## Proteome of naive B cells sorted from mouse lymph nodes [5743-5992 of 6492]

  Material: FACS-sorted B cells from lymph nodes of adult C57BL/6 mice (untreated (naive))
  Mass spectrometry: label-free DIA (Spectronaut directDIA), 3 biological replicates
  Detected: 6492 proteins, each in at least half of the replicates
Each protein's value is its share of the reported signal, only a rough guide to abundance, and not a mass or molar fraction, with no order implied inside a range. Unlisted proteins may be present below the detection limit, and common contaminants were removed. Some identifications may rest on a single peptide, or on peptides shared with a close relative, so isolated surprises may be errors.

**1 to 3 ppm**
  Abcc4 [E9Q236]
  Accs [A2AIG8]
  Acot11 [Q8VHQ9]
  Acp5 [Q05117]
  Aebp2 [Q9Z248]
  Agap3 [Q8VHH5]
  Agtpbp1 [Q641K1]
  Airim [Q499E6]
  Alg12 [Q8VDB2]
  Ankrd27 [Q3UMR0]
  Ankrd46 [Q8BTZ5]
  Antxr2 [Q6DFX2]
  Aplf [Q9D842]
  Arl5a [Q80ZU0]
  Atf7 [Q8R0S1]
  Atp12a [Q9Z1W8]
  Bap1 [Q99PU7]
  Bola3 [Q8CEI1]
  Brf1 [Q8CFK2]
  Cbx4 [O55187]
  Ccdc175 [E9PVB3]
  Ccdc69 [Q3TCJ8]
  Cdpf1 [Q8R3A2]
  Cemip2 [Q5FWI3]
  Cep128 [Q8BI22]
  Cep164 [Q5DU05]
  Chd7 [A2AJK6]
  Chek2 [Q9Z265]
  Clip2 [Q9Z0H8]
  Clk2 [O35491]
  Cmip [Q9D486]
  Cnot4 [Q8BT14]
  Col6a3 [A0A087WS16]
  Coq8b [Q566J8]
  Cox17 [P56394]
  Cox7b [P56393]
  Creg1 [O88668]
  Cyp39a1 [Q9JKJ9]
  Dag1 [Q62165]
  Ddah1 [Q9CWS0]
  Decr2 [Q9WV68]
  Dmac2 [Q9D7K5]
  Dnajb2 [Q9QYI5]
  Ebag9 [Q9D0V7]
  Efemp1 [Q8BPB5]
  Elmod2 [Q8BGF6]
  Elovl5 [Q8BHI7]
  Fabp4 [P04117]
  Fastkd5 [Q7TMV3]
  Fbrs [Q8R089]
  Fdx1 [P46656]
  Fgb [Q8K0E8]
  Foxj3 [Q8BUR3]
  Foxp4 [Q9DBY0]
  Fut11 [Q8BHC9]
  Galns [Q571E4]
  Gimap3 [Q99MI6]
  Gla [P51569]
  Gmnn [O88513]
  Gpam [Q61586]
  Gpatch4 [Q3TFK5]
  Grn [P28798]
  Haus2 [Q9CQS9]
  Hdac5 [Q9Z2V6]
  Hgfac [Q9R098]
  Hif1an [Q8BLR9]
  Hkdc1 [Q91W97]
  Hlcs [Q920N2]
  Hspa13 [Q8BM72]
  Icoslg [Q9JHJ8]
  Ighv2-5 [A0A075B5Q3]
  Igkv3-7 [A0A075B5N9]
  Inppl1 [Q6P549]
  Katna1 [Q9WV86]
  Kif1c [O35071]
  Klf2 [Q60843]
  Ldlrap1 [Q8C142]
  Lgals3bp [Q07797]
  Lin37 [Q9D8N6]
  Lipt2 [Q9D009]
  Lmo2 [P25801]
  Lsm11 [Q8BUV6]
  Ly6a [P05533]
  Lysmd3 [Q99LE3]
  Lyz1 [P17897]
  Mafg [O54790]
  Map4k5 [Q8BPM2]
  Marf1 [Q8BJ34]
  Meak7 [Q8K0P3]
  Med26 [Q7TN02]
  Med30 [Q9CQI9]
  Mfsd1 [Q9DC37]
  Mkrn1 [Q9QXP6]
  Mob3c [Q8BJG4]
  Mrm3 [Q5ND52]
  Mt2 [P02798]
  Mtres1 [Q9CQF4]
  Myh6 [Q02566]
  Mysm1 [Q69Z66]
  Nck2 [O55033]
  Nemp2 [Q8CB65]
  Nkapd1 [D3YWF5]
  Noa1 [Q9JJG9]
  Nprl3 [Q8VIJ8]
  Nr2c2ap [Q3TV70]
  Ormdl1 [Q921I0]
  Ormdl2 [Q9CQZ0]
  P01746 (Ig heavy chain V region 93G7)
  P01786 (Ig heavy chain V region MOPC 47A)
  Pank3 [Q8R2W9]
  Pcmtd2 [Q8BHD8]
  Pdcd2l [Q8C5N5]
  Pdcd7 [Q9WTY1]
  Pex19 [Q8VCI5]
  Plekha1 [Q8BUL6]
  Plekhg2 [Q6KAU7]
  Pms2 [P54279]
  Pop7 [Q9DCH2]
  Ppm1e [Q80TL0]
  Ppp1r35 [Q9D8C8]
  Pros1 [Q08761]
  Prrc2b [Q7TPM1]
  Ptdss2 [Q9Z1X2]
  R3hcc1 [Q8BSI6]
  Rab11fip1 [Q9D620]
  Rab32 [Q9CZE3]
  Rab5if [Q9CQT9]
  Rabac1 [Q9Z0S9]
  Ralbp1 [Q62172]
  Rasa4 [Q6PFQ7]
  Rbp4 [Q00724]
  Rbpms [Q9WVB0]
  Riok3 [Q9DBU3]
  Rit1 [P70426]
  Rnase6 [Q9D244]
  Rnf115 [Q9D0C1]
  Rnf170 [Q8CBG9]
  Rnf181 [Q9CY62]
  Rnf34 [Q99KR6]
  Rtp4 [Q9ER80]
  Rufy2 [Q8R4C2]
  S100a10 [P08207]
  Secisbp2l [Q6A098]
  Serhl [Q9EPB5]
  Sft2d2 [Q8VD57]
  Sh2d2a [Q9QXK9]
  Shkbp1 [Q6P7W2]
  Slc2a6 [Q3UDF0]
  Slc50a1 [Q9CXK4]
  Smad1 [P70340]
  Snapc1 [Q8K0S9]
  Snrnp48 [Q9D361]
  Spata6 [Q3U6K5]
  Specc1l [Q2KN98]
  Srf [Q9JM73]
  Srfbp1 [Q9CZ91]
  Ss18 [Q62280]
  Ssh3 [Q8K330]
  Stard4 [Q99JV5]
  Taf1b [P97358]
  Tbc1d25 [A1A5B6]
  Thap1 [Q8CHW1]
  Tifa [Q793I8]
  Tmed1 [Q3V009]
  Tmem71 [Q149F5]
  Top3a [O70157]
  Topbp1 [Q6ZQF0]
  Tprn [A2AI08]
  Tpst1 [O70281]
  Trip13 [Q3UA06]
  Uba52 [P62984]
  Ube2b [P63147]
  Ucp1 [P12242]
  Upf3a [Q3ULJ3]
  Usp28 [Q5I043]
  Vamp2 [P63044]
  Wdtc1 [Q80ZK9]
  Wrap73 [Q9JM98]
  Zbtb21 [E9Q3R9]
  Zbtb38 [Q3LR78]
  Zdhhc5 [Q8VDZ4]
  Zeb1 [Q64318]
  Zfp120 [Q8BZW4]
  Zfp646 [Q6NV66]
  Zfyve27 [Q3TXX3]
  Zhx1 [P70121]
  Znf296 [E9Q6W4]
  Znrf2 [Q71FD5]
  Zwint [Q9CQU5]

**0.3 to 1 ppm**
  Aasdhppt [Q9CQF6]
  Bcr [Q6PAJ1]
  Bfar [Q8R079]
  Bin3 [Q9JI08]
  Ccdc91 [Q9D8L5]
  Cfap298 [Q8BL95]
  Cfb [P04186]
  Ciao2b [Q9D187]
  Cnep1r1 [Q3UJ81]
  Cox7a2 [P48771]
  Dohh [Q99LN9]
  Dpy30 [Q99LT0]
  Edem3 [Q2HXL6]
  Eme2 [Q56A04]
  Endod1 [Q8C522]
  Esrra [O08580]
  Fam53c [Q8BXQ8]
  Fam76a [Q922G2]
  Fmc1 [Q9CR13]
  Gramd1a [Q8VEF1]
  Gtpbp6 [Q3U6U5]
  Hdac4 [Q6NZM9]
  Herpud1 [Q9JJK5]
  Lamtor5 [Q9D1L9]
  Mmaa [Q8C7H1]
  Mnt [O08789]
  Mvk [Q9R008]
  Myh10 [Q61879]
  Naaa [Q9D7V9]
  Nek3 [Q9R0A5]
  Nenf [Q9CQ45]
  Nudt7 [Q99P30]
  Nup42 [Q8CIC2]
  Pcgf1 [Q8R023]
  Pex1 [Q5BL07]
  Polr3h [Q9D2C6]
  Rab31 [Q921E2]
  Rbis [Q0VG62]
  Rfx3 [P48381]
  Ric1 [Q69ZJ7]
  Rilpl2 [Q99LE1]
  Sacs [Q9JLC8]
  Saysd1 [Q8K190]
  Sbk1 [Q8QZX0]
  Sdhaf1 [Q3U276]
  Slc16a1 [P53986]
  Slc29a3 [Q99P65]
  Slfn1 [Q9Z0I7]
  Taf1c [Q6PDZ2]
  Tatdn2 [B7ZNL9]
  Tet1 [Q3URK3]
  Tmem179b [Q9CY24]
  Tnik [P83510]
  Tubal3 [Q3UX10]
  Txndc15 [Q6P6J9]
  Ubn2 [Q80WC1]
  Ubxn2b [Q0KL01]
  Uqcr11 [Q9CPX8]
  Zkscan3 [Q91VW9]
  Znf385a [Q8VD12]
  Znf654 [Q9DAU9]